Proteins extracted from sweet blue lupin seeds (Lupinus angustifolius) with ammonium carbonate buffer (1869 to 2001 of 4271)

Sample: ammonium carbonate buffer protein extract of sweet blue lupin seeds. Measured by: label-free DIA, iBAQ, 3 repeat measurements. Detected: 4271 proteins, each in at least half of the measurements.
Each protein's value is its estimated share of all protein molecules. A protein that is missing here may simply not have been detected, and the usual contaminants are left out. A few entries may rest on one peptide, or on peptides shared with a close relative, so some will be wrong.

{"rank": 1869, "gene": "TanjilG_28170", "protein_id": "A0A4P1RF39", "protein": "EF-hand domain-containing protein", "abundance (ppm)": 8.8}
{"rank": 1870, "gene": "TanjilG_11588", "protein_id": "A0A1J7GCR5", "protein": "peptide-methionine (S)-S-oxide reductase", "abundance (ppm)": 8.8}
{"rank": 1871, "gene": "TanjilG_03745", "protein_id": "A0A1J7I0Q9", "protein": "Glycosyltransferase", "abundance (ppm)": 8.8}
{"rank": 1872, "gene": "TanjilG_04236", "protein_id": "A0A4P1RPM2", "protein": "beta-ketoacyl-[acyl-carrier-protein] synthase III", "abundance (ppm)": 8.8}
{"rank": 1873, "gene": "TanjilG_20410", "protein_id": "A0A4P1RWF1", "protein": "YTH domain-containing family protein", "abundance (ppm)": 8.7}
{"rank": 1874, "gene": "TanjilG_13751", "protein_id": "A0A1J7H9G8", "protein": "Uridine kinase", "abundance (ppm)": 8.7}
{"rank": 1875, "gene": "TanjilG_29656", "protein_id": "A0A4P1R6I9", "protein": "Imidazole glycerol phosphate synthase hisHF", "abundance (ppm)": 8.7}
{"rank": 1876, "gene": "TanjilG_11910", "protein_id": "A0A1J7H4E3", "protein": "Maternal effect embryo arrest 59", "abundance (ppm)": 8.7}
{"rank": 1877, "gene": "TanjilG_13973", "protein_id": "A0A1J7HQJ3", "protein": "CUE domain-containing protein", "abundance (ppm)": 8.7}
{"rank": 1878, "gene": "TanjilG_02474", "protein_id": "A0A1J7HYB8", "protein": "PCI domain-containing protein", "abundance (ppm)": 8.7}
{"rank": 1879, "gene": "TanjilG_19923", "protein_id": "A0A1J7H4V5", "protein": "VHS domain-containing protein", "abundance (ppm)": 8.7}
{"rank": 1880, "gene": "TanjilG_10094", "protein_id": "A0A1J7HXF7", "protein": "serine--tRNA ligase", "abundance (ppm)": 8.7}
{"rank": 1881, "gene": "TanjilG_04062", "protein_id": "A0A4P1RBB0", "protein": "Alpha-L-fucosidase", "abundance (ppm)": 8.7}
{"rank": 1882, "gene": "TanjilG_29663", "protein_id": "A0A4P1R6X9", "protein": "Uncharacterized protein", "abundance (ppm)": 8.7}
{"rank": 1883, "gene": "TanjilG_10565", "protein_id": "A0A394DAX5", "protein": "Pyruvate kinase", "abundance (ppm)": 8.7}
{"rank": 1884, "gene": "TanjilG_03719", "protein_id": "A0A1J7H1T2", "protein": "Beta-hexosaminidase", "abundance (ppm)": 8.7}
{"rank": 1885, "gene": "TanjilG_03379", "protein_id": "A0A4P1RDP9", "protein": "Dolichyl-diphosphooligosaccharide--protein glycosyltransferase 48 kDa subunit", "abundance (ppm)": 8.6}
{"rank": 1886, "gene": "TanjilG_10945", "protein_id": "A0A1J7HFX2", "protein": "Small ribosomal subunit protein cS22", "abundance (ppm)": 8.6}
{"rank": 1887, "gene": "TanjilG_23221", "protein_id": "A0A1J7GPD6", "protein": "Glutamine synthetase", "abundance (ppm)": 8.6}
{"rank": 1888, "gene": "TanjilG_15260", "protein_id": "A0A394DFW8", "protein": "acetate--CoA ligase", "abundance (ppm)": 8.6}
{"rank": 1889, "gene": "TanjilG_31436", "protein_id": "A0A4P1RTD0", "protein": "adenylate kinase", "abundance (ppm)": 8.6}
{"rank": 1890, "gene": "TanjilG_27349", "protein_id": "A0A394DD44", "protein": "Prohibitin", "abundance (ppm)": 8.6}
{"rank": 1891, "gene": "TanjilG_12007", "protein_id": "A0A1J7HAD1", "protein": "ENTH domain-containing protein", "abundance (ppm)": 8.6}
{"rank": 1892, "gene": "TanjilG_28875", "protein_id": "A0A4P1R9C0", "protein": "UDP-glucose 6-dehydrogenase", "abundance (ppm)": 8.5}
{"rank": 1893, "gene": "TanjilG_02558", "protein_id": "A0A394DNX5", "protein": "Golgi to ER traffic protein 4 homolog", "abundance (ppm)": 8.5}
{"rank": 1894, "gene": "TanjilG_18528", "protein_id": "A0A4P1RY04", "protein": "Uncharacterized protein", "abundance (ppm)": 8.5}
{"rank": 1895, "gene": "TanjilG_28265", "protein_id": "A0A1J7HQE7", "protein": "Uncharacterized protein", "abundance (ppm)": 8.5}
{"rank": 1896, "gene": "TanjilG_20103", "protein_id": "A0A4P1RC39", "protein": "DUF1308 domain-containing protein", "abundance (ppm)": 8.5}
{"rank": 1897, "gene": "TanjilG_19562", "protein_id": "A0A1J7HWV9", "protein": "U2A'/phosphoprotein 32 family A C-terminal domain-containing protein", "abundance (ppm)": 8.5}
{"rank": 1898, "gene": "TanjilG_03256", "protein_id": "A0A4P1RDR0", "protein": "Isovaleryl-CoA dehydrogenase, mitochondrial", "abundance (ppm)": 8.5}
{"rank": 1899, "gene": "TanjilG_21434", "protein_id": "A0A394CSK2", "protein": "Thioredoxin-like protein YLS8", "abundance (ppm)": 8.5}
{"rank": 1900, "gene": "TanjilG_05252", "protein_id": "A0A4P1RAL2", "protein": "CDK5RAP3-like protein", "abundance (ppm)": 8.5}
{"rank": 1901, "gene": "TanjilG_10311", "protein_id": "A0A1J7GPC0", "protein": "V-type proton ATPase subunit C", "abundance (ppm)": 8.5}
{"rank": 1902, "gene": "TanjilG_08811", "protein_id": "A0A4P1RPD2", "protein": "Tr-type G domain-containing protein", "abundance (ppm)": 8.5}
{"rank": 1903, "gene": "TanjilG_07980", "protein_id": "A0A4P1RMC9", "protein": "TOG domain-containing protein", "abundance (ppm)": 8.5}
{"rank": 1904, "gene": "TanjilG_17818", "protein_id": "A0A4P1QPV2", "protein": "UBX domain-containing protein", "abundance (ppm)": 8.5}
{"rank": 1905, "gene": "TanjilG_06839", "protein_id": "A0A1J7G652", "protein": "dihydroxy-acid dehydratase", "abundance (ppm)": 8.5}
{"rank": 1906, "gene": "TanjilG_00914", "protein_id": "A0A4P1QRC4", "protein": "leucine--tRNA ligase", "abundance (ppm)": 8.5}
{"rank": 1907, "gene": "TanjilG_08082", "protein_id": "A0A1J7ILZ1", "protein": "PUA domain-containing protein", "abundance (ppm)": 8.4}
{"rank": 1908, "gene": "TanjilG_17265", "protein_id": "A0A4P1R1D0", "protein": "Proteasome assembly chaperone 2", "abundance (ppm)": 8.4}
{"rank": 1909, "gene": "TanjilG_25639", "protein_id": "A0A4P1QTG9", "protein": "Malate dehydrogenase", "abundance (ppm)": 8.4}
{"rank": 1910, "gene": "TanjilG_32579", "protein_id": "A0A4P1R8A9", "protein": "NAD-dependent epimerase/dehydratase domain-containing protein", "abundance (ppm)": 8.4}
{"rank": 1911, "gene": "TanjilG_04093", "protein_id": "A0A4P1RBE7", "protein": "Glycosyltransferase", "abundance (ppm)": 8.4}
{"rank": 1912, "gene": "TanjilG_26391", "protein_id": "A0A4P1R2N4", "protein": "Dienelactone hydrolase domain-containing protein", "abundance (ppm)": 8.4}
{"rank": 1913, "gene": "TanjilG_12227", "protein_id": "A0A1J7HGE0", "protein": "Eukaryotic translation initiation factor 3 subunit H", "abundance (ppm)": 8.4}
{"rank": 1914, "gene": "TanjilG_00165", "protein_id": "A0A1J7H470", "protein": "Uncharacterized protein", "abundance (ppm)": 8.4}
{"rank": 1915, "gene": "TanjilG_07874", "protein_id": "A0A1J7H7T2", "protein": "ENTH domain-containing protein", "abundance (ppm)": 8.3}
{"rank": 1916, "gene": "TanjilG_05342", "protein_id": "A0A1J7IIG1", "protein": "Hexosyltransferase", "abundance (ppm)": 8.3}
{"rank": 1917, "gene": "TanjilG_22845", "protein_id": "A0A4P1RHN1", "protein": "Vacuolar protein sorting-associated protein 35", "abundance (ppm)": 8.3}
{"rank": 1918, "gene": "TanjilG_32279", "protein_id": "A0A4P1R0I0", "protein": "Large ribosomal subunit protein uL13c", "abundance (ppm)": 8.3}
{"rank": 1919, "gene": "TanjilG_09818", "protein_id": "A0A4P1QWG2", "protein": "Lecithin-cholesterol acyltransferase-like 1", "abundance (ppm)": 8.3}
{"rank": 1920, "gene": "TanjilG_22648", "protein_id": "A0A4P1RTA2", "protein": "Small ribosomal subunit protein uS2", "abundance (ppm)": 8.2}
{"rank": 1921, "gene": "TanjilG_04077", "protein_id": "A0A4P1RBI6", "protein": "Peroxidase", "abundance (ppm)": 8.2}
{"rank": 1922, "gene": "TanjilG_17280", "protein_id": "A0A4P1R1D3", "protein": "ResB-like domain-containing protein", "abundance (ppm)": 8.2}
{"rank": 1923, "gene": "TanjilG_07666", "protein_id": "A0A1J7G011", "protein": "peptidylprolyl isomerase", "abundance (ppm)": 8.2}
{"rank": 1924, "gene": "TanjilG_17416", "protein_id": "A0A4P1R1H6", "protein": "L-ascorbate oxidase", "abundance (ppm)": 8.2}
{"rank": 1925, "gene": "TanjilG_27154", "protein_id": "A0A4P1QWB1", "protein": "tRNA (guanine(9)-N(1))-methyltransferase", "abundance (ppm)": 8.2}
{"rank": 1926, "gene": "TanjilG_02728", "protein_id": "A0A4P1RBC5", "protein": "UspA domain-containing protein", "abundance (ppm)": 8.1}
{"rank": 1927, "gene": "TanjilG_07009", "protein_id": "A0A1J7I2U8", "protein": "MBD domain-containing protein", "abundance (ppm)": 8.1}
{"rank": 1928, "gene": "TanjilG_25517", "protein_id": "A0A4P1QTH6", "protein": "Uncharacterized protein", "abundance (ppm)": 8.1}
{"rank": 1929, "gene": "TanjilG_07755", "protein_id": "A0A1J7FP35", "protein": "HP domain-containing protein", "abundance (ppm)": 8.1}
{"rank": 1930, "gene": "TanjilG_09148", "protein_id": "A0A1J7IUP4", "protein": "Homoserine kinase", "abundance (ppm)": 8.1}
{"rank": 1931, "gene": "TanjilG_04383", "protein_id": "A0A4P1RPN0", "protein": "RanBD1 domain-containing protein", "abundance (ppm)": 8.1}
{"rank": 1932, "gene": "TanjilG_20542", "protein_id": "A0A1J7IAF9", "protein": "Elongation factor G, chloroplastic", "abundance (ppm)": 8.1}
{"rank": 1933, "gene": "TanjilG_27642", "protein_id": "A0A1J7GY34", "protein": "Uncharacterized protein", "abundance (ppm)": 8.1}
{"rank": 1934, "gene": "TanjilG_01897", "protein_id": "A0A394DA10", "protein": "Longin domain-containing protein", "abundance (ppm)": 8.1}
{"rank": 1935, "gene": "TanjilG_27992", "protein_id": "A0A4P1RFY3", "protein": "Glucosidase 2 subunit beta", "abundance (ppm)": 8.1}
{"rank": 1936, "gene": "TanjilG_03134", "protein_id": "A0A4P1RCS8", "protein": "CP-type G domain-containing protein", "abundance (ppm)": 8.1}
{"rank": 1937, "gene": "TanjilG_16704", "protein_id": "A0A4P1QZG8", "protein": "RNA helicase", "abundance (ppm)": 8.1}
{"rank": 1938, "gene": "TanjilG_18368", "protein_id": "A0A1J7H315", "protein": "D-3-phosphoglycerate dehydrogenase", "abundance (ppm)": 8}
{"rank": 1939, "gene": "TanjilG_32979", "protein_id": "A0A4P1RNC6", "protein": "Glycoside hydrolase family 5 domain-containing protein", "abundance (ppm)": 8}
{"rank": 1940, "gene": "TanjilG_28569", "protein_id": "A0A4P1RIR4", "protein": "Ribosome production factor 2 homolog", "abundance (ppm)": 8}
{"rank": 1941, "gene": "TanjilG_02471", "protein_id": "A0A1J7IYE9", "protein": "RRM domain-containing protein", "abundance (ppm)": 8}
{"rank": 1942, "gene": "TanjilG_25152", "protein_id": "A0A1J7GRL0", "protein": "Xaa-Pro aminopeptidase P", "abundance (ppm)": 8}
{"rank": 1943, "gene": "TanjilG_00602", "protein_id": "A0A1J7FVA8", "protein": "RRM domain-containing protein", "abundance (ppm)": 8}
{"rank": 1944, "gene": "TanjilG_22119", "protein_id": "A0A4P1QU04", "protein": "Protein SGT1 homolog", "abundance (ppm)": 8}
{"rank": 1945, "gene": "TanjilG_26013", "protein_id": "A0A1J7GYR8", "protein": "Sas10 C-terminal domain-containing protein", "abundance (ppm)": 8}
{"rank": 1946, "gene": "TanjilG_24731", "protein_id": "A0A4P1RLF9", "protein": "PRLI-interacting factor A", "abundance (ppm)": 8}
{"rank": 1947, "gene": "TanjilG_25240", "protein_id": "A0A1J7GL34", "protein": "UDP-arabinopyranose mutase 5", "abundance (ppm)": 8}
{"rank": 1948, "gene": "TanjilG_04725", "protein_id": "A0A4P1RKB6", "protein": "RRM domain-containing protein", "abundance (ppm)": 8}
{"rank": 1949, "gene": "TanjilG_22940", "protein_id": "A0A1J7IAG9", "protein": "K Homology domain-containing protein", "abundance (ppm)": 8}
{"rank": 1950, "gene": "TanjilG_01285", "protein_id": "A0A4P1REI0", "protein": "Methionine aminopeptidase 2", "abundance (ppm)": 7.9}
{"rank": 1951, "gene": "TanjilG_16091", "protein_id": "A0A394DB86", "protein": "Annexin", "abundance (ppm)": 7.9}
{"rank": 1952, "gene": "TanjilG_09638", "protein_id": "A0A4P1R3Q8", "protein": "Thioredoxin domain-containing protein", "abundance (ppm)": 7.9}
{"rank": 1953, "gene": "TanjilG_08582", "protein_id": "A0A4P1RNU7", "protein": "alanine--glyoxylate transaminase", "abundance (ppm)": 7.9}
{"rank": 1954, "gene": "TanjilG_04946", "protein_id": "A0A394DFE9", "protein": "BPL/LPL catalytic domain-containing protein", "abundance (ppm)": 7.9}
{"rank": 1955, "gene": "TanjilG_23861", "protein_id": "A0A4P1QVC4", "protein": "Inositol-1,3,4-trisphosphate 5/6-kinase", "abundance (ppm)": 7.9}
{"rank": 1956, "gene": "TanjilG_27477", "protein_id": "A0A4P1R371", "protein": "Pentatricopeptide repeat-containing protein", "abundance (ppm)": 7.9}
{"rank": 1957, "gene": "TanjilG_26948", "protein_id": "A0A4P1RJ95", "protein": "HTH cro/C1-type domain-containing protein", "abundance (ppm)": 7.9}
{"rank": 1958, "gene": "TanjilG_07108", "protein_id": "A0A4P1QXT7", "protein": "Tubulin--tyrosine ligase-like protein 12", "abundance (ppm)": 7.9}
{"rank": 1959, "gene": "TanjilG_12695", "protein_id": "A0A4P1QZT0", "protein": "AMP-dependent synthetase/ligase domain-containing protein", "abundance (ppm)": 7.9}
{"rank": 1960, "gene": "TanjilG_20539", "protein_id": "A0A1J7HAI1", "protein": "Nudix hydrolase domain-containing protein", "abundance (ppm)": 7.9}
{"rank": 1961, "gene": "TanjilG_03254", "protein_id": "A0A4P1RD49", "protein": "Dihydroorotase, mitochondrial", "abundance (ppm)": 7.8}
{"rank": 1962, "gene": "A0A4P1R1N3", "protein_id": "A0A4P1R1N3", "protein": "E2 ubiquitin-conjugating enzyme", "abundance (ppm)": 7.8}
{"rank": 1963, "gene": "TanjilG_11605", "protein_id": "A0A1J7GNK5", "protein": "Reticulon-like protein", "abundance (ppm)": 7.8}
{"rank": 1964, "gene": "TanjilG_23765", "protein_id": "A0A1J7HSR7", "protein": "40S ribosomal protein S8", "abundance (ppm)": 7.8}
{"rank": 1965, "gene": "TanjilG_00331", "protein_id": "A0A394D5C9", "protein": "Uncharacterized protein", "abundance (ppm)": 7.8}
{"rank": 1966, "gene": "A0A394DFG4", "protein_id": "A0A394DFG4", "protein": "RRM domain-containing protein", "abundance (ppm)": 7.8}
{"rank": 1967, "gene": "TanjilG_04206", "protein_id": "A0A4P1RJT5", "protein": "K Homology domain-containing protein", "abundance (ppm)": 7.8}
{"rank": 1968, "gene": "TanjilG_27525", "protein_id": "A0A4P1R3A7", "protein": "argininosuccinate synthase", "abundance (ppm)": 7.8}
{"rank": 1969, "gene": "TanjilG_32623", "protein_id": "A0A4P1R853", "protein": "Isocitrate dehydrogenase", "abundance (ppm)": 7.8}
{"rank": 1970, "gene": "TanjilG_13306", "protein_id": "A0A4P1RUE1", "protein": "Uncharacterized protein", "abundance (ppm)": 7.8}
{"rank": 1971, "gene": "A0A1J7FVL9", "protein_id": "A0A1J7FVL9", "protein": "RRM domain-containing protein", "abundance (ppm)": 7.7}
{"rank": 1972, "gene": "TanjilG_29870", "protein_id": "A0A4P1RAE9", "protein": "PPIase cyclophilin-type domain-containing protein", "abundance (ppm)": 7.7}
{"rank": 1973, "gene": "TanjilG_21556", "protein_id": "A0A4P1QUG2", "protein": "Exocyst complex component Sec10", "abundance (ppm)": 7.7}
{"rank": 1974, "gene": "TanjilG_31719", "protein_id": "A0A4P1RMD4", "protein": "Uncharacterized protein", "abundance (ppm)": 7.7}
{"rank": 1975, "gene": "TanjilG_32999", "protein_id": "A0A4P1RNE4", "protein": "3-oxoacyl-[acyl-carrier-protein] reductase", "abundance (ppm)": 7.7}
{"rank": 1976, "gene": "TanjilG_16537", "protein_id": "A0A1J7G086", "protein": "Translin-associated protein X", "abundance (ppm)": 7.6}
{"rank": 1977, "gene": "TanjilG_00062", "protein_id": "A0A394DB68", "protein": "Alpha-L-fucosidase", "abundance (ppm)": 7.6}
{"rank": 1978, "gene": "TanjilG_19125", "protein_id": "A0A4P1RRX1", "protein": "Histidine kinase/HSP90-like ATPase domain-containing protein", "abundance (ppm)": 7.6}
{"rank": 1979, "gene": "TanjilG_31003", "protein_id": "A0A1J7GSQ8", "protein": "Uncharacterized protein", "abundance (ppm)": 7.6}
{"rank": 1980, "gene": "TanjilG_04403", "protein_id": "A0A182BFA6", "protein": "RuvB-like helicase", "abundance (ppm)": 7.6}
{"rank": 1981, "gene": "TanjilG_17871", "protein_id": "A0A4P1QQ13", "protein": "Enhancer of mRNA-decapping protein 4 WD40 repeat region domain-containing protein", "abundance (ppm)": 7.6}
{"rank": 1982, "gene": "TanjilG_25019", "protein_id": "A0A1J7GHL4", "protein": "UDP-arabinopyranose mutase", "abundance (ppm)": 7.5}
{"rank": 1983, "gene": "TanjilG_25571", "protein_id": "A0A182BFF2", "protein": "Signal recognition particle receptor subunit beta", "abundance (ppm)": 7.5}
{"rank": 1984, "gene": "TanjilG_02646", "protein_id": "A0A4P1RBH7", "protein": "Pectate lyase superfamily protein domain-containing protein", "abundance (ppm)": 7.5}
{"rank": 1985, "gene": "TanjilG_28413", "protein_id": "A0A1J7FMF0", "protein": "60S acidic ribosomal protein P0", "abundance (ppm)": 7.5}
{"rank": 1986, "gene": "TanjilG_11469", "protein_id": "A0A1J7H1K4", "protein": "WPP domain-containing protein", "abundance (ppm)": 7.5}
{"rank": 1987, "gene": "TanjilG_29700", "protein_id": "A0A4P1R6N3", "protein": "Fructose-bisphosphate aldolase", "abundance (ppm)": 7.5}
{"rank": 1988, "gene": "TanjilG_22482", "protein_id": "A0A4P1RSR9", "protein": "NAD-dependent epimerase/dehydratase domain-containing protein", "abundance (ppm)": 7.5}
{"rank": 1989, "gene": "TanjilG_21732", "protein_id": "A0A1J7HPA4", "protein": "Bet v I/Major latex protein domain-containing protein", "abundance (ppm)": 7.5}
{"rank": 1990, "gene": "TanjilG_18018", "protein_id": "A0A1J7FX37", "protein": "Rhodanese domain-containing protein", "abundance (ppm)": 7.5}
{"rank": 1991, "gene": "TanjilG_06625", "protein_id": "A0A1J7G2R1", "protein": "Small ribosomal subunit protein uS15 N-terminal domain-containing protein", "abundance (ppm)": 7.5}
{"rank": 1992, "gene": "TanjilG_29958", "protein_id": "A0A1J7HVV1", "protein": "Uncharacterized protein", "abundance (ppm)": 7.4}
{"rank": 1993, "gene": "TanjilG_04202", "protein_id": "A0A4P1RKH3", "protein": "Ubiquitin carboxyl-terminal hydrolase", "abundance (ppm)": 7.4}
{"rank": 1994, "gene": "TanjilG_13311", "protein_id": "A0A4P1RUB7", "protein": "Protein kinase domain-containing protein", "abundance (ppm)": 7.4}
{"rank": 1995, "gene": "TanjilG_09217", "protein_id": "A0A4P1QWW9", "protein": "YbaK/aminoacyl-tRNA synthetase-associated domain-containing protein", "abundance (ppm)": 7.4}
{"rank": 1996, "gene": "TanjilG_15842", "protein_id": "A0A1J7I2R6", "protein": "Metallo-beta-lactamase domain-containing protein", "abundance (ppm)": 7.4}
{"rank": 1997, "gene": "A0A1J7HYQ8", "protein_id": "A0A1J7HYQ8", "protein": "Bifunctional aspartate aminotransferase and glutamate/aspartate-prephenate aminotransferase", "abundance (ppm)": 7.4}
{"rank": 1998, "gene": "TanjilG_30124", "protein_id": "A0A4P1R6U8", "protein": "Glutaredoxin domain-containing protein", "abundance (ppm)": 7.4}
{"rank": 1999, "gene": "TanjilG_23018", "protein_id": "A0A1J7GWA1", "protein": "LanC-like protein GCR2", "abundance (ppm)": 7.4}
{"rank": 2000, "gene": "TanjilG_01447", "protein_id": "A0A4P1QV87", "protein": "Uncharacterized protein", "abundance (ppm)": 7.4}
{"rank": 2001, "gene": "TanjilG_28155", "protein_id": "A0A4P1RF25", "protein": "Inositol-tetrakisphosphate 1-kinase", "abundance (ppm)": 7.4}